**MSMEG_0976 Uncharacterized protein, Mycolicibacterium smegmatis**

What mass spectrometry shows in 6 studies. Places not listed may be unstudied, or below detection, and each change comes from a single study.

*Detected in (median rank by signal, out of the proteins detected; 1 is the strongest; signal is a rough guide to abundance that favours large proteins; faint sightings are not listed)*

- cultured cells [#1300 of 3200 (6 studies, 500 to 2200)]

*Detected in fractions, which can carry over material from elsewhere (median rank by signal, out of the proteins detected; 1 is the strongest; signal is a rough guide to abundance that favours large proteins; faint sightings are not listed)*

- cultured cells, ribosomes [#500 of 3100 (1 study)]

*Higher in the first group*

- Mycolicibacterium smegmatis MC2 155 cultures grown in 7H9 medium | heat shock 45 °C for 3 h vs 37 °C, wild type | 2.1× (n=3)